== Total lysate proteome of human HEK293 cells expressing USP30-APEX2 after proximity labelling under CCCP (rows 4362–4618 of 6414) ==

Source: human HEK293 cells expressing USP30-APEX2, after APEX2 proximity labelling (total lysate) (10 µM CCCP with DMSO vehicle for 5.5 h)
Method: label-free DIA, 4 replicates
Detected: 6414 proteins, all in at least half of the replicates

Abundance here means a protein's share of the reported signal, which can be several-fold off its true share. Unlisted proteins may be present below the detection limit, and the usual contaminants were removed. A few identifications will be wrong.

Gene name,Protein name,Amount (ppm),Detected in
CIZ1,Cip1-interacting zinc finger protein,18,4/4
TRIM24,Transcription intermediary factor 1-alpha,18,4/4
COQ7,"NADPH-dependent 3-demethoxyubiquinone 3-hydroxylase, mitochondrial",18,4/4
FRA10AC1,Protein FRA10AC1,18,4/4
ZNF687,Zinc finger protein 687,18,4/4
ZNF593,Zinc finger protein 593,18,4/4
SGSH,N-sulphoglucosamine sulphohydrolase,18,4/4
RAD51AP1,RAD51-associated protein 1,18,4/4
ALKBH4,Alpha-ketoglutarate-dependent dioxygenase alkB homolog 4,18,4/4
CLCN5,H(+)/Cl(-) exchange transporter 5,18,4/4
ZCCHC17,Zinc finger CCHC domain-containing protein 17,18,4/4
TMOD1,Tropomodulin-1,18,4/4
VIPAS39,Spermatogenesis-defective protein 39 homolog,18,4/4
HAUS5,HAUS augmin-like complex subunit 5,18,4/4
DCLK1,Serine/threonine-protein kinase DCLK1,18,4/4
PDLIM3,PDZ and LIM domain protein 3,17,4/4
MAP4K5,Mitogen-activated protein kinase kinase kinase kinase 5,17,4/4
TTC27,Tetratricopeptide repeat protein 27,17,4/4
EZH2,Histone-lysine N-methyltransferase EZH2,17,4/4
TP53BP2,Apoptosis-stimulating of p53 protein 2,17,4/4
APOOL,MICOS complex subunit MIC27,17,4/4
IFRD2,Interferon-related developmental regulator 2,17,4/4
MIA2,Melanoma inhibitory activity protein 2,17,4/4
PLK1,Serine/threonine-protein kinase PLK1,17,4/4
EIF2AK4,eIF-2-alpha kinase GCN2,17,4/4
HSCB,Iron-sulfur cluster co-chaperone protein HscB,17,4/4
PIP5K1A,Phosphatidylinositol 4-phosphate 5-kinase type-1 alpha,17,4/4
ATP6V0A2,V-type proton ATPase 116 kDa subunit a 2,17,4/4
POLR3K,DNA-directed RNA polymerase III subunit RPC10,17,4/4
TATDN3,Deoxyribonuclease TATDN3,17,4/4
ATG2A,Autophagy-related protein 2 homolog A,17,4/4
PPP1R11,E3 ubiquitin-protein ligase PPP1R11,17,4/4
PHRF1,PHD and RING finger domain-containing protein 1,17,4/4
YIPF1,Protein YIPF1,17,4/4
NHSL1,NHS-like protein 1,17,4/4
ZBTB33,Transcriptional regulator Kaiso,17,4/4
SELENOI,Ethanolaminephosphotransferase 1,17,4/4
CD99L2,CD99 antigen-like protein 2,17,4/4
ADAT3,Probable inactive tRNA-specific adenosine deaminase-like protein 3,17,4/4
MTMR12,Myotubularin-related protein 12,17,4/4
ANLN,Anillin,17,4/4
ASRGL1,Isoaspartyl peptidase/L-asparaginase,17,4/4
DEGS1,Sphingolipid delta(4)-desaturase DES1,17,4/4
SURF1,Surfeit locus protein 1,17,4/4
INTS8,Integrator complex subunit 8,17,4/4
DTNBP1,Dysbindin,17,4/4
SARM1,NAD(+) hydrolase SARM1,17,4/4
SPAG5,Sperm-associated antigen 5,17,4/4
ERAP1,Endoplasmic reticulum aminopeptidase 1,17,4/4
DMXL1,DmX-like protein 1,17,4/4
SGF29,SAGA-associated factor 29,17,4/4
NDUFAF1,"Complex I intermediate-associated protein 30, mitochondrial",17,4/4
NDUFAB1,"Acyl carrier protein, mitochondrial",17,4/4
WRAP73,WD repeat-containing protein WRAP73,17,4/4
ERGIC2,Endoplasmic reticulum-Golgi intermediate compartment protein 2,17,4/4
APOL2,Apolipoprotein L2,17,4/4
PRKAB1,5'-AMP-activated protein kinase subunit beta-1,17,4/4
CUX1,Homeobox protein cut-like 1,17,4/4
ACBD5,Acyl-CoA-binding domain-containing protein 5,17,4/4
GOLGA2,Golgin subfamily A member 2,17,4/4
ZHX1,Zinc fingers and homeoboxes protein 1,17,4/4
GGCX,Vitamin K-dependent gamma-carboxylase,17,4/4
VEZT,Vezatin,17,4/4
SVBP,Small vasohibin-binding protein,17,4/4
GHDC,GH3 domain-containing protein,17,4/4
MED24,Mediator of RNA polymerase II transcription subunit 24,17,4/4
CXXC1,CXXC-type zinc finger protein 1,17,4/4
RFX1,MHC class II regulatory factor RFX1,17,4/4
FAM32A,Protein FAM32A,17,4/4
FBXL18,F-box/LRR-repeat protein 18,17,4/4
TPBG,Trophoblast glycoprotein,17,4/4
PUS7L,Pseudouridylate synthase PUS7L,17,4/4
SLMAP,Sarcolemmal membrane-associated protein,17,4/4
LATS1,Serine/threonine-protein kinase LATS1,17,4/4
DDX11L8,Putative ATP-dependent DNA helicase DDX11-like protein 8,17,4/4
CRIPT,Cysteine-rich PDZ-binding protein,17,4/4
ATG5,Autophagy protein 5,17,4/4
SAP130,Histone deacetylase complex subunit SAP130,17,4/4
MVK,Mevalonate kinase,17,4/4
MED17,Mediator of RNA polymerase II transcription subunit 17,17,4/4
SLC7A2,Cationic amino acid transporter 2,17,4/4
RUFY3,Protein RUFY3,17,4/4
AGPAT4,1-acyl-sn-glycerol-3-phosphate acyltransferase delta,17,4/4
PHKB,Phosphorylase b kinase regulatory subunit beta,17,4/4
CAMKK1,Calcium/calmodulin-dependent protein kinase kinase 1,17,4/4
TCTN3,Tectonic-3,17,4/4
KIF5C,Kinesin heavy chain isoform 5C,17,4/4
PKP2,Plakophilin-2,17,4/4
ARID1B,AT-rich interactive domain-containing protein 1B,17,4/4
VPS8,Vacuolar protein sorting-associated protein 8 homolog,17,4/4
TMEM179B,Transmembrane protein 179B,17,4/4
CDCA3,Cell division cycle-associated protein 3,17,4/4
TTK,Dual specificity protein kinase TTK,17,4/4
RXRB,Retinoic acid receptor RXR-beta,17,4/4
PTPN2,Tyrosine-protein phosphatase non-receptor type 2,17,4/4
RBPMS,RNA-binding protein with multiple splicing,17,4/4
NARS2,Asparaginyl-tRNA synthetase,17,4/4
LYRM4,LYR motif-containing protein 4,17,4/4
METTL17,"Ribosome assembly protein METTL17, mitochondrial",17,4/4
RABEP2,Rab GTPase-binding effector protein 2,17,4/4
ACTR6,Actin-related protein 6,17,4/4
KLHL13,Kelch-like protein 13,17,4/4
RPTOR,Regulatory-associated protein of mTOR,17,4/4
EHMT1,Histone-lysine N-methyltransferase EHMT1,17,4/4
SMG9,Nonsense-mediated mRNA decay factor SMG9,17,4/4
RAPGEF6,Rap guanine nucleotide exchange factor 6,17,4/4
NCR3LG1,Natural cytotoxicity triggering receptor 3 ligand 1,17,4/4
HOOK1,Protein Hook homolog 1,17,4/4
FYCO1,FYVE and coiled-coil domain-containing protein 1,17,4/4
YIPF5,Protein YIPF5,17,4/4
GSTZ1,Maleylacetoacetate isomerase,17,4/4
RAB22A,Ras-related protein Rab-22A,17,4/4
TCEAL1,Transcription elongation factor A protein-like 1,17,4/4
RNASET2,Ribonuclease T2,17,4/4
DHX33,ATP-dependent RNA helicase DHX33,17,4/4
SPINDOC,Spindlin interactor and repressor of chromatin-binding protein,17,4/4
TBK1,Serine/threonine-protein kinase TBK1,17,4/4
NSMCE4A,Non-structural maintenance of chromosomes element 4 homolog A,16,4/4
UNK,RING finger protein unkempt homolog,16,4/4
PLPP6,Polyisoprenoid diphosphate/phosphate phosphohydrolase PLPP6,16,4/4
ASMTL,Probable bifunctional dTTP/UTP pyrophosphatase/methyltransferase protein,16,4/4
AGO1,Protein argonaute-1,16,4/4
TMED8,Protein TMED8,16,4/4
MALT1,Mucosa-associated lymphoid tissue lymphoma translocation protein 1,16,4/4
RASA1,Ras GTPase-activating protein 1,16,4/4
NMT2,Glycylpeptide N-tetradecanoyltransferase 2,16,4/4
STK10,Serine/threonine-protein kinase 10,16,4/4
TENT4B,Terminal nucleotidyltransferase 4B,16,4/4
KIF7,Kinesin-like protein KIF7,16,4/4
MAP2K7,Dual specificity mitogen-activated protein kinase kinase 7,16,4/4
MPP7,MAGUK p55 subfamily member 7,16,4/4
MFF,Mitochondrial fission factor,16,4/4
SLC12A4,Solute carrier family 12 member 4,16,4/4
TSC22D3,TSC22 domain family protein 3,16,4/4
TMEM192,Transmembrane protein 192,16,4/4
DLG3,Disks large homolog 3,16,4/4
TRIP4,Activating signal cointegrator 1,16,4/4
PPOX,Protoporphyrinogen oxidase,16,4/4
PHKA2,"Phosphorylase b kinase regulatory subunit alpha, liver isoform",16,4/4
PGM2L1,"Glucose 1,6-bisphosphate synthase",16,4/4
CHMP4C,Charged multivesicular body protein 4c,16,4/4
MFSD1,Lysosomal dipeptide transporter MFSD1,16,4/4
TMF1,TATA element modulatory factor,16,4/4
KRAS,GTPase KRas,16,4/4
GRK6,G protein-coupled receptor kinase 6,16,4/4
MLLT1,Protein ENL,16,4/4
SUOX,"Sulfite oxidase, mitochondrial",16,4/4
STAT5B,Signal transducer and activator of transcription 5B,16,4/4
FHIP2A,FHF complex subunit HOOK interacting protein 2A,16,4/4
RNF138,E3 ubiquitin-protein ligase RNF138,16,4/4
SNTB1,Beta-1-syntrophin,16,4/4
UBL7,Ubiquitin-like protein 7,16,4/4
LRRFIP2,Leucine-rich repeat flightless-interacting protein 2,16,4/4
ARAP1,"Arf-GAP with Rho-GAP domain, ANK repeat and PH domain-containing protein 1",16,4/4
CTSA,Lysosomal protective protein,16,4/4
NSMCE2,E3 SUMO-protein ligase NSE2,16,4/4
SS18,Protein SSXT,16,4/4
PARP2,Poly [ADP-ribose] polymerase 2,16,4/4
PTPRN,Receptor-type tyrosine-protein phosphatase-like N,16,4/4
WDR45,WD repeat domain phosphoinositide-interacting protein 4,16,4/4
PEX3,Peroxisomal biogenesis factor 3,16,4/4
KIDINS220,Kinase D-interacting substrate of 220 kDa,16,4/4
SLC1A4,Neutral amino acid transporter A,16,4/4
SLC5A6,Sodium-dependent multivitamin transporter,16,4/4
GTF2E2,Transcription initiation factor IIE subunit beta,16,4/4
RB1,Retinoblastoma-associated protein,16,4/4
BPHL,Serine hydrolase BPHL,16,4/4
KIF23,Kinesin-like protein KIF23,16,4/4
SHC1,SHC-transforming protein 1,16,4/4
GDE1,Glycerophosphodiester phosphodiesterase 1,16,4/4
RIMOC1,RAB7A-interacting MON1-CCZ1 complex subunit 1,16,4/4
STAU2,Double-stranded RNA-binding protein Staufen homolog 2,16,4/4
ADAMTS1,A disintegrin and metalloproteinase with thrombospondin motifs 1,16,4/4
SDR39U1,Epimerase family protein SDR39U1,16,4/4
WDFY1,WD repeat and FYVE domain-containing protein 1,16,4/4
RNF185,E3 ubiquitin-protein ligase RNF185,16,4/4
ABAT,"4-aminobutyrate aminotransferase, mitochondrial",16,4/4
WDR13,WD repeat-containing protein 13,16,4/4
ADA,Adenosine deaminase,16,4/4
CHMP7,Charged multivesicular body protein 7,16,4/4
NAA30,N-alpha-acetyltransferase 30,16,4/4
INTS4,Integrator complex subunit 4,16,4/4
STK38L,Serine/threonine-protein kinase 38-like,16,4/4
BPGM,Bisphosphoglycerate mutase,16,4/4
NRGN,Neurogranin,16,3/4
SETDB1,Histone-lysine N-methyltransferase SETDB1,16,4/4
RNF220,E3 ubiquitin-protein ligase RNF220,16,4/4
RBMX2,"RNA-binding motif protein, X-linked 2",16,4/4
CTSV/CTSL/CTSK/…,Cathepsin L2,16,4/4
RSBN1L,Lysine-specific demethylase RSBN1L,16,4/4
SMIM8,Small integral membrane protein 8,16,4/4
FAM120C,Constitutive coactivator of PPAR-gamma-like protein 2,16,4/4
TTC39C,Tetratricopeptide repeat protein 39C,16,4/4
PPP1R9B,Neurabin-2,16,4/4
EHHADH,Peroxisomal bifunctional enzyme,16,4/4
ARB2A,Cotranscriptional regulator ARB2A,16,4/4
EAF1,ELL-associated factor 1,16,4/4
SEPTIN3,Neuronal-specific septin-3,16,4/4
CGN,Cingulin,16,4/4
SLC9A6,Sodium/hydrogen exchanger 6,16,4/4
INTS2,Integrator complex subunit 2,16,4/4
F8A1,40-kDa huntingtin-associated protein,16,4/4
NR3C1,Glucocorticoid receptor,16,4/4
NAGLU,Alpha-N-acetylglucosaminidase,16,4/4
ESS2,Splicing factor ESS-2 homolog,16,4/4
TNRC18,Trinucleotide repeat-containing gene 18 protein,16,4/4
TSC22D4,TSC22 domain family protein 4,16,4/4
DHODH,"Dihydroorotate dehydrogenase (quinone), mitochondrial",16,4/4
DCTD,Deoxycytidylate deaminase,16,4/4
PREPL,Prolyl endopeptidase-like,16,4/4
C19orf47,Uncharacterized protein C19orf47,16,4/4
FBXW9,F-box/WD repeat-containing protein 9,15,4/4
RNF167,E3 ubiquitin-protein ligase RNF167,15,4/4
DOCK1,Dedicator of cytokinesis protein 1,15,4/4
MECR,"Enoyl-[acyl-carrier-protein] reductase, mitochondrial",15,4/4
ALKBH2,DNA oxidative demethylase ALKBH2,15,4/4
STK11IP,Serine/threonine-protein kinase 11-interacting protein,15,4/4
TAP2,Antigen peptide transporter 2,15,4/4
HECTD3,E3 ubiquitin-protein ligase HECTD3,15,4/4
SMG8,Nonsense-mediated mRNA decay factor SMG8,15,4/4
DOP1B,Protein DOP1B,15,4/4
GRIP1,Glutamate receptor-interacting protein 1,15,4/4
HPS6,BLOC-2 complex member HPS6,15,4/4
MTMR9,Myotubularin-related protein 9,15,4/4
TFAP4,Transcription factor AP-4,15,4/4
SEPTIN10,Septin-10,15,4/4
SETD2,Histone-lysine N-methyltransferase SETD2,15,4/4
MBD2,Methyl-CpG-binding domain protein 2,15,4/4
ARL15,ADP-ribosylation factor-like protein 15,15,4/4
SMC6,Structural maintenance of chromosomes protein 6,15,4/4
NOM1,Nucleolar MIF4G domain-containing protein 1,15,4/4
ARMC10,Armadillo repeat-containing protein 10,15,4/4
SPNS1,Protein spinster homolog 1,15,4/4
GULP1,PTB domain-containing engulfment adapter protein 1,15,4/4
RIPOR1,Rho family-interacting cell polarization regulator 1,15,4/4
PHACTR4,Phosphatase and actin regulator 4,15,4/4
ARVCF,Splicing regulator ARVCF,15,4/4
TDP2,Tyrosyl-DNA phosphodiesterase 2,15,4/4
KLHL11,Kelch-like protein 11,15,4/4
CDC20,Cell division cycle protein 20 homolog,15,4/4
BAG5,BAG family molecular chaperone regulator 5,15,4/4
ATF7IP,Activating transcription factor 7-interacting protein 1,15,4/4
CCNC,Cyclin-C,15,4/4
MYO9B,Unconventional myosin-IXb,15,4/4
ARHGEF6,Rho guanine nucleotide exchange factor 6,15,4/4
BUD13,BUD13 homolog,15,4/4
SIRT5,"NAD-dependent protein deacylase sirtuin-5, mitochondrial",15,4/4
SMG1,Serine/threonine-protein kinase SMG1,15,4/4
NFXL1,NF-X1-type zinc finger protein NFXL1,15,4/4
KIF3B,Kinesin-like protein KIF3B,15,4/4
TCEA2,Transcription elongation factor A protein 2,15,4/4
HAUS3,HAUS augmin-like complex subunit 3,15,4/4
RSBN1,Lysine-specific demethylase 9,15,4/4
TRPT1,tRNA 2'-phosphotransferase 1,15,4/4
OCIAD2,OCIA domain-containing protein 2,15,4/4
METTL3,N(6)-adenosine-methyltransferase catalytic subunit METTL3,15,4/4
RBM41,RNA-binding protein 41,15,4/4